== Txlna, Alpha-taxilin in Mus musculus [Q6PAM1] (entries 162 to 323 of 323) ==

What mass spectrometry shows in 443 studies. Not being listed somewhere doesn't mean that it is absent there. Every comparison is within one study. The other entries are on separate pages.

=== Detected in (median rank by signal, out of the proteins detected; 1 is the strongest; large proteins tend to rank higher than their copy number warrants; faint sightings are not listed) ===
- left ventricle | rank 2500 of 4900 (2 studies, 1500 to 3400)
- intestinal organoids | rank 2400 of 4600 (3 studies, 1900 to 3800)
- forebrain excitatory neurons | rank 2500 of 4700 (1 study)
- naive CD8+ T cells | rank 2500 of 4700 (2 studies, 2100 to 2800)
- epididymal white adipose tissue | rank 2700 of 5500 (4 studies, 2200 to 3500)
- paw skin | rank 3000 of 6900 (2 studies, 2700 to 3300)
- cultured microglia | rank 3100 of 7000 (1 study)
- retina | rank 2500 of 4500 (3 studies, 1700 to 3500)
- cardiomyocytes | rank 2800 of 5800 (2 studies, 2600 to 3000)
- primary myoblasts | rank 2600 of 5000 (2 studies, 1900 to 3400)
- reprogrammed hepatocytes | rank 2300 of 3800 (1 study)
- large intestine | rank 3200 of 7300 (1 study)
- late 1-cell embryo | rank 2700 of 5200 (2 studies, 2300 to 3100)
- pelvis | rank 2900 of 6100 (1 study)
- liver endothelial cells | rank 2400 of 4100 (1 study)
- glomerulus | rank 2700 of 5100 (4 studies, 2400 to 3100)
- MII oocytes | rank 2700 of 5200 (2 studies, 2100 to 3300)
- bEnd.3 cells | rank 2800 of 5300 (2 studies, 2500 to 3000)
- LLC cells | rank 2800 of 5500 (1 study)
- pancreatic epithelial cells | rank 2800 of 5400 (1 study)
- cortical cultures (Mus musculus with Human alphaherpesvirus 1) | rank 2500 of 4100 (1 study)
- spleen B cells | rank 3000 of 5900 (2 studies, 2600 to 3400)
- lung adenocarcinoma cells | rank 2900 of 5500 (1 study)
- forearm bone | rank 3100 of 6400 (1 study)
- MIN6 cells | rank 3000 of 5600 (2 studies, 1500 to 4400)
- lens | rank 2200 of 3200 (1 study)
- forebrain | rank 3400 of 7600 (1 study)
- midbrain | rank 2800 of 5100 (1 study)
- GT1-7 cells | rank 2400 of 3700 (1 study)
- small cell lung cancer cells | rank 3000 of 5700 (1 study)
- macrophages | rank 3000 of 5500 (2 studies, 2800 to 3200)
- kidney | rank 3100 of 5900 (11 studies, middle half 2400 to 3400)
- C2C12 myotubes | rank 3000 of 5400 (2 studies, 2600 to 3400)
- astrocytes | rank 3400 of 6800 (2 studies, 2600 to 4200)
- subcutaneous adipose tissue | rank 3200 of 6200 (2 studies, 2200 to 4200)
- intestinal epithelial cells | rank 3500 of 7300 (1 study)
- LM3 cells | rank 3200 of 5800 (1 study)
- brown adipose tissue | rank 3200 of 6000 (5 studies, 2200 to 4200)
- brain | rank 3600 of 7400 (11 studies, middle half 3100 to 4100)
- back skin | rank 2500 of 3600 (1 study)
- bone marrow neutrophils | rank 2700 of 4200 (1 study)
- visceral adipose tissue | rank 3300 of 6300 (2 studies, 2400 to 4300)
- frontal cortex | rank 3100 of 5400 (2 studies, 2400 to 3700)
- cultured hippocampal neurons | rank 2800 of 4400 (1 study)
- hippocampus | rank 3500 of 6500 (9 studies, middle half 2900 to 3700)
- gonadal adipose tissue | rank 3400 of 6400 (1 study)
- lung neutrophils | rank 2700 of 3800 (1 study)
- heart left ventricle | rank 3100 of 5100 (1 study)
- Hepa 1-6 cells | rank 3400 of 6100 (2 studies, 2900 to 3900)
- thalamus | rank 4100 of 8800 (1 study)
- proximal colon | rank 3400 of 5900 (1 study)
- microglia | rank 3500 of 6300 (7 studies, 3300 to 4200)
- prefrontal cortex | rank 3500 of 6300 (2 studies, 3400 to 3600)
- thoracic aorta | rank 3900 of 7900 (1 study)
- distal colon | rank 3400 of 6000 (1 study)
- hippocampal neurons | rank 3800 of 7300 (2 studies, 3500 to 4200)
- subcutaneous white adipose tissue | rank 3500 of 6100 (3 studies, 2500 to 3800)
- striatum | rank 3600 of 6500 (5 studies, 1500 to 3700)
- preosteoclasts | rank 3400 of 5600 (1 study)
- stomach | rank 4000 of 7700 (3 studies, 2500 to 5100)
- right atrium | rank 3400 of 5500 (2 studies, 3300 to 3500)
- small intestine | rank 3600 of 6000 (2 studies, 3000 to 4200)
- adipose tissue | rank 3700 of 6500 (1 study)
- kidney tubules | rank 3500 of 5600 (1 study)
- sciatic nerve | rank 3900 of 7100 (2 studies, 3900 to 4000)
- mammary xenograft tumor (Homo sapiens with Mus musculus) | rank 4200 of 8100 (1 study)
- splenic red pulp macrophages | rank 3800 of 6400 (1 study)
- lung fibroblasts | rank 4000 of 7100 (1 study)
- ileum | rank 3700 of 6100 (1 study)
- left atrium | rank 3500 of 5300 (2 studies, 3300 to 3700)
- cerebellum | rank 4200 of 6700 (4 studies, 3800 to 4800)
- hypothalamus | rank 4400 of 7100 (2 studies, 4200 to 4600)

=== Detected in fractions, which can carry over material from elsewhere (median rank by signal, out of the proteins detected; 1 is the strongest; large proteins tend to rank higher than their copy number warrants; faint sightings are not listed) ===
- J774 macrophages, light membranes | rank 310 of 3100 (1 study)
- embryonic fibroblasts, chromatin gradient fraction 4 | rank 470 of 1900 (1 study)
- embryonic stem cells, nucleus | rank 930 of 6700 (1 study)
- iKras PDAC cells, RNA-bound proteins (OOPS interface) | rank 770 of 2600 (1 study)
- embryonic stem cells, nuclear extract | rank 800 of 2700 (1 study)
- liver, post-nuclear supernatant | rank 1100 of 3800 (1 study)
- stem cells, chromatin | rank 1200 of 4300 (1 study)
- lung, nuclear extract | rank 1600 of 7400 (1 study)
- brown adipose tissue, mitochondria | rank 1200 of 4300 (1 study)
- kidney, nuclear extract | rank 1800 of 7200 (1 study)
- heart left ventricle, soluble fraction | rank 1600 of 5500 (1 study)
- C2C12 cells, cytoplasm | rank 1800 of 6900 (1 study)
- bone marrow, cytoplasm | rank 2100 of 8000 (1 study)
- liver, nuclear extract | rank 1900 of 6500 (1 study)
- bone marrow, membranes | rank 2600 of 8900 (1 study)

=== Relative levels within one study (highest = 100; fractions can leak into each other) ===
- bone marrow 100, liver 86, spleen 69, large intestine 64, down to brain 34
- dorsal root ganglion 100, dorsal spinal cord 55, paw skin 55, sciatic nerve 30
- fractions of 4T1 cells: blebbisomes 100, large extracellular vesicles 99, 2800 g pellet 92, motile vesicles 21, down to small extracellular vesicles 17

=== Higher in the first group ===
- LPS + IL-4 stimulation vs naive, in primary B cells from mouse lymph nodes, activated in culture: 7.1-fold (n=3)
- activated vs naive, in primary B cells from mouse lymph nodes: 6.5-fold (n=3)
- LPS and IL-4 (24 h) vs naive, in CD19+ B cells sorted from lymph nodes of adult C57BL/6 mice: 4.4-fold (n=3)
- anti-CD40 (40 h) vs naive, in B cells purified from lymph nodes of adult C57BL/6 mice: 2.6-fold (n=3)
- anti-CD40 + IL-4 (40 h) vs naive, in B cells purified from lymph nodes of adult C57BL/6 mice: 6.1-fold (n=3)
- anti-IgM (40 h) vs naive, in B cells purified from lymph nodes of adult C57BL/6 mice: 4.7-fold (n=3)
- anti-IgM + anti-CD40 (40 h) vs naive, in B cells purified from lymph nodes of adult C57BL/6 mice: 5.1-fold (n=3); this study has 2 more such comparisons
- Acly shRNA knockdown vs control, in mouse C3H10T1/2 cells: 1.6-fold (n=3)
- CD3/CD28 activation for 48 h vs non-stimulated, empty vector, in primary CD4+ T cells from mice transduced with an empty vector: 1.7-fold (n=4)
- NAE1 knockout vs wild type, in activated CD8+ T cells from mice: 3.1-fold (n=4)
- CD3/CD28 stimulation for 48 h vs not stimulated, Foxk1 knockout, in CD8+ T cells from wild-type mice: 2.9-fold (n=4)
- AAV wild-type Rbm20 vs PBS, in wild-type mice, in hearts of mice: 1.5-fold (n=4)
- LPS (6 h) vs untreated, in immortalized mouse macrophages (wild type): 1.6-fold (n=3)
- LPS (24 h) vs untreated, in immortalized mouse macrophages (wild type): 1.5-fold (n=3)
- wild-type Citrobacter rodentium infection vs uninfected, in intestinal epithelial cells isolated from the colon of mice: 2.2-fold (n=2)
- young plasma sEV injection vs PBS injection, in kidney of 21-month-old male C57BL/6J mice: 1.3-fold (n=4)
- 32 °C vs 37 °C, both in 350 mOsm/l medium, in quiescent primary lung fibroblasts from mice, grown to confluence in culture: 1.3-fold (n=2)
- 24 h activation with anti-CD3/CD28 vs resting, young mice, in naive CD4+ T cells purified from spleens of mice: 17-fold (n=3)
- Maea conditional knockout vs wild type, in sorted blood reticulocytes of mice: 1.4-fold (n=3)
- Ube2h conditional knockout vs wild type, in sorted blood reticulocytes of mice: 1.9-fold (n=3)
- Ypel5 conditional knockout vs wild type, in sorted blood reticulocytes of mice: 1.6-fold (n=3)
- Ube2h conditional knockout (Vav1-Cre) vs wild type, in sorted blood reticulocytes of mice: 1.9-fold (n=3)
- Maea conditional knockout (Vav1-Cre) vs wild type, in sorted blood reticulocytes of mice: 2.5-fold (n=2)
- Mov10l1 conditional knockout vs littermate control, in testes of adult mice: 2-fold (n=5)

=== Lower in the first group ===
- Myc knockout vs control, in splenic follicular B cells from mice, sorted and activated in culture with anti-IgM and IL-4 for 24 h: 1.6-fold (n=3)
- MYCi361 vs untreated, both activated, in primary B cells from mouse lymph nodes: 1.6-fold (n=3)
- TLR9 ligand added vs none, in wild-type B cells stimulated with anti-IgM and anti-CD40, in splenic CD23+ B cells from mice, purified and stimulated in vitro: 1.3-fold (n=4)
- TLR9 ligand added vs none, in Rock1 knockout B cells stimulated with anti-IgM and anti-CD40, in splenic CD23+ B cells from mice, purified and stimulated in vitro: 1.4-fold (n=4)
- quizartinib (24 h) vs untreated, in mouse Ba/F3 cells expressing FLT3-ITD with the insertion in the juxtamembrane domain: 2-fold (n=4)
- quizartinib (24 h) vs untreated, in mouse Ba/F3 cells expressing FLT3-ITD with the insertion in the tyrosine kinase domain: 1.6-fold (n=4)
- DSS colitis day 80 vs healthy, in decellularized extracellular matrix of colon from mice: 3.4-fold (n=5)
- CYLD-deficient vs wild-type, day 3 of reprogramming, in mouse embryonic fibroblasts and early iPSC colonies during reprogramming with Yamanaka factors: 1.7-fold (n=3)
- CYLD-deficient vs wild-type, day 4 of reprogramming, in mouse embryonic fibroblasts and early iPSC colonies during reprogramming with Yamanaka factors: 1.5-fold (n=3)
- day 4 neutrophils vs day 0 progenitors, control cells, in neutrophils differentiated from mouse Hoxb8 cells for 4 days vs mouse Hoxb8 cell-derived progenitors, before differentiation: 4.4-fold (n=3)
- differentiated enterocyte-like state (Wnt inhibition with IWP-2) vs crypt-like state (Wnt stimulation with CHIR99021), in mini-gut organoids grown from mouse Lgr5+ intestinal stem cells in Matrigel: 1.6-fold (n=3)
- differentiated (Wnt inhibition, IWP-2) vs crypt-like (Wnt stimulation, CHIR99021), in mini-gut organoids grown in Matrigel from mouse Lgr5+ intestinal stem cells: 1.6-fold (n=3)
- 4 weeks vs 1 week of age, in kidney of C57BL/6J mice: 1.5-fold (n=10)
- Slc33a1 knockout with empty vector vs Slc33a1 cDNA add-back, in Slc33a1 knockout KPK mouse lung cancer cells: 1.3-fold (n=3)
- postnatal day 1 vs embryonic day 15.5, wild type, in whole lenses of postnatal day 1 C57BL/6J mice vs whole lenses of embryonic day 15.5 C57BL/6J mice: 1.4-fold (n=3)
- osmotic stress (sucrose 450 mosm/L, 24 h) vs control medium, both mock transfected, in mouse embryonic fibroblast (MEF) cells: 1.5-fold (n=5)
- E15.5 vs E14, in neocortex lysate of CD-1 mice: 1.8-fold (n=3)
- P0 vs E17, in neocortex lysate of CD-1 mice: 1.6-fold (n=3)
- postnatal day 15 vs day 10, in oocytes isolated from mouse ovaries: 2-fold (n=6)
- 24 h 2D culture of primary hepatocytes vs whole liver, in primary hepatocytes isolated from liver of adult male C57BL/6NTac mice and 2D-cultured vs liver of adult male C57BL/6NTac mice: 3.1-fold (n=8)
- 4 weeks vs 1 week of age, in spleen of C57BL/6J mice: 1.6-fold (n=10)

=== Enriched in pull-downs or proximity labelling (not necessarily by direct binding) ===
- TBK1 pull-down vs GFP alone, in affinity pull-downs from cultured mouse cells: 310-fold (n=8)
- FLAG-Eif4a2 isoform 1 pull-down vs empty FLAG vector, in anti-FLAG pull-downs from Eif4a2-knockout mouse embryonic stem cells: 5.2-fold (n=3)
- TRF2 ChIP vs IgG ChIP, in ChIP pull-downs of crosslinked chromatin from mouse R1E embryonic stem cells: 15-fold (n=4)

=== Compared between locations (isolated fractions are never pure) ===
- MoVes vs large EVs, in extracellular vesicles from mouse 4T1 breast cancer cells: 5-fold lower (n=3)
- GFP-positive interneurons vs GFP-negative cells, both sham, in Mus musculus: 1.5-fold lower (n=6)
- dorsal spinal cord vs dorsal root ganglia, in Mus musculus: 1.7-fold lower (n=6)
- kidney vs brain, in Mus musculus: 1.3-fold higher (n=2)
- liver vs brain, in Mus musculus: 1.5-fold higher (n=2)
- nucleus vs cytosol, in mouse neural stem cells: 1.6-fold lower (n=4)
- TIS vs parental cell lysate, in Mus musculus T-cell blasts: quantified only in CD4 T cells (n=3)
- exosomes vs parental cell lysate, in Mus musculus T-cell blasts: 4.2-fold lower (n=3)
- TIS vs parental cell lysate, in Mus musculus T-cell blasts: 9-fold lower (n=3)
- exosomes vs parental cell lysate, in Mus musculus T-cell blasts: 1.5-fold lower (n=3)
- thymus vs spleen, in Mus musculus: 2.3-fold higher (n=3)

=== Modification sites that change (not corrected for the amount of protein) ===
- S515 phosphorylation (Q6PAM1): JAK2 V617F vs wild-type JAK2, both untreated, in mouse Ba/F3 pro-B cells expressing JAK2: 2.8-fold higher (n=4)
- S515 phosphorylation (Q6PAM1): EPO vs untreated, wild-type JAK2, in mouse Ba/F3 pro-B cells expressing JAK2: 2.1-fold higher (n=4)
- S515 phosphorylation (Q6PAM1): ruxolitinib and EPO vs EPO alone, wild-type JAK2, in mouse Ba/F3 pro-B cells expressing JAK2: 2.2-fold lower (n=4)
- S515 phosphorylation (Q6PAM1): quizartinib (24 h) vs untreated, in mouse Ba/F3 cells expressing FLT3-ITD with the insertion in the juxtamembrane domain: 3.3-fold lower (n=4)
- S515 phosphorylation (Q6PAM1): p38a deletion (4-hydroxytamoxifen) vs ethanol vehicle, in mouse mammary tumour cells with a conditional p38a (Mapk14) allele, SILAC-labelled cultures, phosphopeptide-enriched: 1.9-fold higher (n=7)
- S515 and/or S522 phosphorylation (Q6PAM1): dexamethasone vs untreated, both insulin-stimulated, in mouse 3T3-L1 adipocytes differentiated in culture: 1.7-fold lower (n=4)
- S522 phosphorylation (Q6PAM1): JAK2 V617F vs wild-type JAK2, both untreated, in mouse Ba/F3 pro-B cells expressing JAK2: 2.9-fold higher (n=4)
- S522 phosphorylation (Q6PAM1): 32 °C vs 37 °C, both in 350 mOsm/l medium, in quiescent primary lung fibroblasts from mice, grown to confluence in culture: 1.6-fold higher (n=2)
- S523 phosphorylation (Q6PAM1): insulin (100 nM, 10 min) vs no insulin, in MPQ-treated cells, in mouse 3T3-L1 adipocytes differentiated in culture: 1.8-fold higher (n=4)
- S523 phosphorylation (Q6PAM1): Ybx1 shRNA knockdown vs non-targeting shRNA, in mouse Ba/F3 pro-B cells expressing JAK2 V617F: 4-fold higher (n=4)
- S523 phosphorylation (Q6PAM1): quizartinib (24 h) vs untreated, in mouse Ba/F3 cells expressing FLT3-ITD with the insertion in the juxtamembrane domain: 6.9-fold lower (n=4)
- S523 phosphorylation (Q6PAM1): pilocarpine-induced status epilepticus vs mock treatment, both 4 h after, diazepam given to both, in hippocampus of adult male C57BL/6N mice: 1.5-fold higher (n=4)
- S523 phosphorylation (Q6PAM1): pilocarpine-induced status epilepticus vs mock treatment, both 24 h after, diazepam given to both, in hippocampus of adult male C57BL/6N mice: 1.6-fold higher (n=4)